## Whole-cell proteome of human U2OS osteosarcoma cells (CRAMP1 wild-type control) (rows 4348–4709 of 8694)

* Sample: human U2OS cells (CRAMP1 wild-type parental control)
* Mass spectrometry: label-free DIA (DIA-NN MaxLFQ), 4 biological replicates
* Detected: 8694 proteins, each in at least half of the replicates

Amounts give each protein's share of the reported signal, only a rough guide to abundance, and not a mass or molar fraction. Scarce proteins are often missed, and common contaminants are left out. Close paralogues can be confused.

* FADS3 [Q9Y5Q0] [21 ppm]
* MYO19 [Q96H55] [21 ppm]
* EXOG [Q9Y2C4] [21 ppm]
* CUX1 [P39880] [21 ppm]
* FGF1 [P05230] [21 ppm]
* NDUFS4 [O43181] [21 ppm]
* C7orf25 [Q9BPX7] [21 ppm]
* CPNE8 [Q86YQ8] [21 ppm]
* LMO7 [Q8WWI1] [21 ppm]
* LYPLAL1 [Q5VWZ2] [21 ppm]
* ACSF3 [Q4G176] [21 ppm]
* PTGFRN [Q9P2B2] [21 ppm]
* BOLA1 [Q9Y3E2] [21 ppm]
* RBM15 [Q96T37] [21 ppm]
* POGLUT1 [Q8NBL1] [21 ppm]
* GJA1 [P17302] [21 ppm]
* KIF16B [Q96L93] [21 ppm]
* TLE3 [Q04726] [21 ppm]
* STAT5B [P51692] [21 ppm]
* KIFBP [Q96EK5] [21 ppm]
* RCCD1 [A6NED2] [21 ppm]
* SAV1 [Q9H4B6] [21 ppm]
* STK17A [Q9UEE5] [21 ppm]
* FBH1 [Q8NFZ0] [21 ppm]
* NEDD1 [Q8NHV4] [21 ppm]
* GRB10 [Q13322] [21 ppm]
* SNRNP27 [Q8WVK2] [21 ppm]
* BLOC1S3 [Q6QNY0] [21 ppm]
* PTGIS [Q16647] [21 ppm]
* TMEM209 [Q96SK2] [21 ppm]
* KIAA1671 [Q9BY89] [21 ppm]
* FECH [P22830] [21 ppm]
* SURF1 [Q15526] [21 ppm]
* BTD [P43251] [21 ppm]
* NR3C1 [P04150] [21 ppm]
* DYSF [O75923] [21 ppm]
* TPST1 [O60507] [21 ppm]
* MTFR1L [Q9H019] [21 ppm]
* RASSF2 [P50749] [21 ppm]
* IFT140 [Q96RY7] [21 ppm]
* ZC3H7A [Q8IWR0] [21 ppm]
* MAP3K7 [O43318] [21 ppm]
* BLOC1S1 [P78537] [21 ppm]
* R3HDM2 [Q9Y2K5] [21 ppm]
* DSG2 [Q14126] [21 ppm]
* PEX3 [P56589] [21 ppm]
* POLR2C [P19387] [21 ppm]
* PIK3C2A [O00443] [21 ppm]
* TMEM87A [Q8NBN3] [21 ppm]
* SYNGR3 [O43761] [21 ppm]
* NT5DC3 [Q86UY8] [21 ppm]
* AKAP8 [O43823] [21 ppm]
* RCC1L [Q96I51] [21 ppm]
* SPATS2L [Q9NUQ6] [21 ppm]
* BLM [P54132] [21 ppm]
* TSSC4 [Q9Y5U2] [21 ppm]
* AFTPH [Q6ULP2] [21 ppm]
* HSD17B7 [P56937] [21 ppm]
* EMC6 [Q9BV81] [21 ppm]
* PPP1R14C [Q8TAE6] [20 ppm]
* GTF2F2 [P13984] [20 ppm]
* ASPM [Q8IZT6] [20 ppm]
* NCKIPSD [Q9NZQ3] [20 ppm]
* GTF2B [Q00403] [20 ppm]
* SNIP1 [Q8TAD8] [20 ppm]
* PPIP5K2 [O43314] [20 ppm]
* SYNGR2 [O43760] [20 ppm]
* ENDOG [Q14249] [20 ppm]
* MT-CYB [P00156] [20 ppm]
* EMC8 [O43402] [20 ppm]
* THAP11 [Q96EK4] [20 ppm]
* SLC25A32 [Q9H2D1] [20 ppm]
* PI4KA [P42356] [20 ppm]
* GDAP1 [Q8TB36] [20 ppm]
* MMP2 [P08253] [20 ppm]
* STXBP5 [Q5T5C0] [20 ppm]
* EMC9 [Q9Y3B6] [20 ppm]
* CORO1A [P31146] [20 ppm]
* GNB1L [Q9BYB4] [20 ppm]
* PSMB10 [P40306] [20 ppm]
* PRPF18 [Q99633] [20 ppm]
* KIN [O60870] [20 ppm]
* POLB [P06746] [20 ppm]
* UTP18 [Q9Y5J1] [20 ppm]
* SKP2 [Q13309] [20 ppm]
* CTH [P32929] [20 ppm]
* TAP2 [Q03519] [20 ppm]
* CACUL1 [Q86Y37] [20 ppm]
* CREB1 [P16220] [20 ppm]
* PDK3 [Q15120] [20 ppm]
* PRMT7 [Q9NVM4] [20 ppm]
* STX18 [Q9P2W9] [20 ppm]
* RFTN1 [Q14699] [20 ppm]
* MPP2 [Q14168] [20 ppm]
* PDLIM2 [Q96JY6] [20 ppm]
* BCL2L12 [Q9HB09] [20 ppm]
* SMG7 [Q92540] [20 ppm]
* NOVA1 [P51513] [20 ppm]
* PLEKHG3 [A1L390] [20 ppm]
* PHKG2 [P15735] [20 ppm]
* MISP [Q8IVT2] [20 ppm]
* UBE2Q1 [Q7Z7E8] [20 ppm]
* OPLAH [O14841] [20 ppm]
* POLR2J2 [Q9GZM3] [20 ppm]
* ASCC2 [Q9H1I8] [20 ppm]
* PNPLA4 [P41247] [20 ppm]
* RTTN [Q86VV8] [20 ppm]
* ABR [Q12979] [20 ppm]
* SLC16A1 [P53985] [20 ppm]
* GNL3L [Q9NVN8] [20 ppm]
* CAMK1D [Q8IU85] [20 ppm]
* GLYR1 [Q49A26] [20 ppm]
* EPHB4 [P54760] [20 ppm]
* RFLNB [Q8N5W9] [20 ppm]
* TRIM3 [O75382] [20 ppm]
* PDCD2L [Q9BRP1] [20 ppm]
* TIMM29 [Q9BSF4] [20 ppm]
* PTBP3 [O95758] [20 ppm]
* EML3 [Q32P44] [20 ppm]
* CIAO3 [Q9H6Q4] [20 ppm]
* DENND4C [Q5VZ89] [20 ppm]
* FMR1 [Q06787] [20 ppm]
* ARHGAP18 [Q8N392] [20 ppm]
* PFKFB4 [Q16877] [20 ppm]
* SNAP47 [Q5SQN1] [20 ppm]
* YOD1 [Q5VVQ6] [20 ppm]
* USP34 [Q70CQ2] [20 ppm]
* UFSP2 [Q9NUQ7] [20 ppm]
* TONSL [Q96HA7] [20 ppm]
* TAF9 [Q16594] [20 ppm]
* WDFY1 [Q8IWB7] [20 ppm]
* ARFGEF1 [Q9Y6D6] [20 ppm]
* RTN1 [Q16799] [20 ppm]
* OCRL [Q01968] [20 ppm]
* PRKAR2B [P31323] [20 ppm]
* RELB [Q01201] [20 ppm]
* PARP12 [Q9H0J9] [20 ppm]
* POLR2H [P52434] [20 ppm]
* AGPAT1 [Q99943] [20 ppm]
* TBC1D10A [Q9BXI6] [20 ppm]
* LIMK2 [P53671] [20 ppm]
* CDCA3 [Q99618] [20 ppm]
* EXOC1 [Q9NV70] [20 ppm]
* MLKL [Q8NB16] [20 ppm]
* TAF15 [Q92804] [20 ppm]
* LAMB2 [P55268] [20 ppm]
* STARD3NL [O95772] [20 ppm]
* RBBP9 [O75884] [20 ppm]
* PRKAB1 [Q9Y478] [20 ppm]
* E2F4 [Q16254] [20 ppm]
* CSNK1E [P49674] [20 ppm]
* AHCTF1 [Q8WYP5] [20 ppm]
* EMSY [Q7Z589] [20 ppm]
* GTF2H3 [Q13889] [20 ppm]
* SPINDOC [Q9BUA3] [20 ppm]
* FOXK2 [Q01167] [20 ppm]
* CDH4 [P55283] [20 ppm]
* CBX5 [P45973] [20 ppm]
* RIOX1 [Q9H6W3] [20 ppm]
* B2M [P61769] [20 ppm]
* IFT52 [Q9Y366] [20 ppm]
* BAK1 [Q16611] [20 ppm]
* RNF14 [Q9UBS8] [20 ppm]
* TPMT [P51580] [19 ppm]
* TOR1B [O14657] [19 ppm]
* EXT2 [Q93063] [19 ppm]
* ARHGEF11 [O15085] [19 ppm]
* PPP6R2 [O75170] [19 ppm]
* DDX55 [Q8NHQ9] [19 ppm]
* LIMK1 [P53667] [19 ppm]
* HMG20B [Q9P0W2] [19 ppm]
* APOO [Q9BUR5] [19 ppm]
* CFAP36 [Q96G28] [19 ppm]
* CD99L2 [Q8TCZ2] [19 ppm]
* UBR1 [Q8IWV7] [19 ppm]
* MARCHF5 [Q9NX47] [19 ppm]
* LEMD3 [Q9Y2U8] [19 ppm]
* CHD3 [Q12873] [19 ppm]
* SELENOT [P62341] [19 ppm]
* SHARPIN [Q9H0F6] [19 ppm]
* KIF20A [O95235] [19 ppm]
* ZFHX3 [Q15911] [19 ppm]
* ZNF609 [O15014] [19 ppm]
* SCO2 [O43819] [19 ppm]
* NEPRO [Q6NW34] [19 ppm]
* USP48 [Q86UV5] [19 ppm]
* CDC25C [P30307] [19 ppm]
* PDLIM3 [Q53GG5] [19 ppm]
* LDAH [Q9H6V9] [19 ppm]
* RAB24 [Q969Q5] [19 ppm]
* IMPA2 [O14732] [19 ppm]
* PIK3R2 [O00459] [19 ppm]
* BCL9 [O00512] [19 ppm]
* ZNFX1 [Q9P2E3] [19 ppm]
* USE1 [Q9NZ43] [19 ppm]
* AGTRAP [Q6RW13] [19 ppm]
* PTPRG [P23470] [19 ppm]
* MEX3D [Q86XN8] [19 ppm]
* USP32 [Q8NFA0] [19 ppm]
* USP43 [Q70EL4] [19 ppm]
* NMNAT1 [Q9HAN9] [19 ppm]
* IRS1 [P35568] [19 ppm]
* KATNBL1 [Q9H079] [19 ppm]
* TRABD [Q9H4I3] [19 ppm]
* KATNA1 [O75449] [19 ppm]
* RBL1 [P28749] [19 ppm]
* CCNH [P51946] [19 ppm]
* GATB [O75879] [19 ppm]
* VPS11 [Q9H270] [19 ppm]
* HERC1 [Q15751] [19 ppm]
* ATG4B [Q9Y4P1] [19 ppm]
* RAD18 [Q9NS91] [19 ppm]
* CNNM3 [Q8NE01] [19 ppm]
* TXNL4B [Q9NX01] [19 ppm]
* EOGT [Q5NDL2] [19 ppm]
* ACOX3 [O15254] [19 ppm]
* STX3 [Q13277] [19 ppm]
* ANKRD27 [Q96NW4] [19 ppm]
* DPP7 [Q9UHL4] [19 ppm]
* CD276 [Q5ZPR3] [19 ppm]
* WTAP [Q15007] [19 ppm]
* CCDC88A [Q3V6T2] [19 ppm]
* DXO [O77932] [19 ppm]
* UBXN2A [P68543] [19 ppm]
* NOL6 [Q9H6R4] [19 ppm]
* NUSAP1 [Q9BXS6] [19 ppm]
* KTI12 [Q96EK9] [19 ppm]
* DBN1 [Q16643] [19 ppm]
* CCND2 [P30279] [19 ppm]
* SMTN [P53814] [19 ppm]
* MZT2A [Q6P582] [19 ppm]
* XIAP [P98170] [19 ppm]
* PLD2 [O14939] [19 ppm]
* RBM19 [Q9Y4C8] [19 ppm]
* MON1A [Q86VX9] [19 ppm]
* TAF1 [P21675] [19 ppm]
* XPC [Q01831] [19 ppm]
* DDX43 [Q9NXZ2] [19 ppm]
* BRAP [Q7Z569] [19 ppm]
* ANKRD40 [Q6AI12] [19 ppm]
* WIZ [O95785] [19 ppm]
* RABEPK [Q7Z6M1] [19 ppm]
* PATJ [Q8NI35] [19 ppm]
* NCBP2 [P52298] [19 ppm]
* KLHL9 [Q9P2J3] [19 ppm]
* XAB2 [Q9HCS7] [19 ppm]
* VAMP3 [Q15836] [19 ppm]
* MCTS2 [A0A3B3IRV3] [19 ppm]
* COX15 [Q7KZN9] [19 ppm]
* MGLL [Q99685] [19 ppm]
* FITM2 [Q8N6M3] [19 ppm]
* ROMO1 [P60602] [19 ppm]
* DHX8 [Q14562] [19 ppm]
* NCOA1 [Q15788] [19 ppm]
* SREBF1 [P36956] [19 ppm]
* ATL1 [Q8WXF7] [19 ppm]
* GAR1 [Q9NY12] [19 ppm]
* CKS1B [P61024] [19 ppm]
* CLK3 [P49761] [19 ppm]
* NUMA1 [Q14980] [19 ppm]
* REEP3 [Q6NUK4] [19 ppm]
* C1orf198 [Q9H425] [19 ppm]
* FLYWCH2 [Q96CP2] [19 ppm]
* ANKS1A [Q92625] [19 ppm]
* SYDE1 [Q6ZW31] [19 ppm]
* VPS50 [Q96JG6] [19 ppm]
* F13A1 [P00488] [19 ppm]
* ZZEF1 [O43149] [19 ppm]
* ARL6 [Q9H0F7] [19 ppm]
* CEP72 [Q9P209] [19 ppm]
* LDLR [P01130] [19 ppm]
* DDA1 [Q9BW61] [19 ppm]
* LIN9 [Q5TKA1] [19 ppm]
* THOC1 [Q96FV9] [19 ppm]
* PLCG2 [P16885] [19 ppm]
* GPC6 [Q9Y625] [19 ppm]
* HOOK3 [Q86VS8] [19 ppm]
* ANKLE2 [Q86XL3] [19 ppm]
* PAAT [Q9H8K7] [19 ppm]
* DPF2 [Q92785] [19 ppm]
* MCCC1 [Q96RQ3] [19 ppm]
* SNX24 [Q9Y343] [19 ppm]
* LIPA [P38571] [19 ppm]
* MICU1 [Q9BPX6] [19 ppm]
* JMJD7 [P0C870] [19 ppm]
* IL1RAP [Q9NPH3] [19 ppm]
* NPTN [Q9Y639] [19 ppm]
* GTPBP8 [Q8N3Z3] [19 ppm]
* DAB2 [P98082] [19 ppm]
* LZTS2 [Q9BRK4] [19 ppm]
* FIGNL1 [Q6PIW4] [19 ppm]
* MIDEAS [Q6PJG2] [19 ppm]
* TENM2 [Q9NT68] [19 ppm]
* MRPS21 [P82921] [19 ppm]
* WDR59 [Q6PJI9] [19 ppm]
* ESPL1 [Q14674] [19 ppm]
* PPIL2 [Q13356] [18 ppm]
* ABCC4 [O15439] [18 ppm]
* EIF4G3 [O43432] [18 ppm]
* SARDH [Q9UL12] [18 ppm]
* INTS14 [Q96SY0] [18 ppm]
* CHURC1 [Q8WUH1] [18 ppm]
* GPSM1 [Q86YR5] [18 ppm]
* CACNB3 [P54284] [18 ppm]
* QPCTL [Q9NXS2] [18 ppm]
* DNM3 [Q9UQ16] [18 ppm]
* ZNF579 [Q8NAF0] [18 ppm]
* NKRF [O15226] [18 ppm]
* DUSP9 [Q99956] [18 ppm]
* UBASH3B [Q8TF42] [18 ppm]
* INPP4B [O15327] [18 ppm]
* TRAFD1 [O14545] [18 ppm]
* GABARAP [O95166] [18 ppm]
* CEP192 [Q8TEP8] [18 ppm]
* ZC3HAV1L [Q96H79] [18 ppm]
* TRAPPC12 [Q8WVT3] [18 ppm]
* CBX4 [O00257] [18 ppm]
* PARVB [Q9HBI1] [18 ppm]
* CLGN [O14967] [18 ppm]
* TLK1 [Q9UKI8] [18 ppm]
* HAGH [Q16775] [18 ppm]
* POGK [Q9P215] [18 ppm]
* ATP7A [Q04656] [18 ppm]
* ELFN2 [Q5R3F8] [18 ppm]
* TDP2 [O95551] [18 ppm]
* MAEA [Q7L5Y9] [18 ppm]
* KRI1 [Q8N9T8] [18 ppm]
* POM121C [A8CG34] [18 ppm]
* TDP1 [Q9NUW8] [18 ppm]
* LRRC4B [Q9NT99] [18 ppm]
* THG1L [Q9NWX6] [18 ppm]
* XPO4 [Q9C0E2] [18 ppm]
* MED10 [Q9BTT4] [18 ppm]
* ATG16L1 [Q676U5] [18 ppm]
* EFNB1 [P98172] [18 ppm]
* MTMR3 [Q13615] [18 ppm]
* SLC52A2 [Q9HAB3] [18 ppm]
* ORC2 [Q13416] [18 ppm]
* NFKBIA [P25963] [18 ppm]
* ATP2B4 [P23634] [18 ppm]
* CTIF [O43310] [18 ppm]
* MTFP1 [Q9UDX5] [18 ppm]
* AGO3 [Q9H9G7] [18 ppm]
* TRIOBP [Q9H2D6] [18 ppm]
* RPF2 [Q9H7B2] [18 ppm]
* SAMD4A [Q9UPU9] [18 ppm]
* EHD3 [Q9NZN3] [18 ppm]
* VPS13B [Q7Z7G8] [18 ppm]
* TULP3 [O75386] [18 ppm]
* MICAL3 [Q7RTP6] [18 ppm]
* TGFB1I1 [O43294] [18 ppm]
* PPP2R5A [Q15172] [18 ppm]
* DAPK3 [O43293] [18 ppm]
* NEDD4L [Q96PU5] [18 ppm]
* RANGRF [Q9HD47] [18 ppm]
* FSD1 [Q9BTV5] [18 ppm]
* MECR [Q9BV79] [18 ppm]
* KCTD9 [Q7L273] [18 ppm]
* SPDL1 [Q96EA4] [18 ppm]
* ZMYM4 [Q5VZL5] [18 ppm]
* SMARCD1 [Q96GM5] [18 ppm]
* MPRIP [Q6WCQ1] [18 ppm]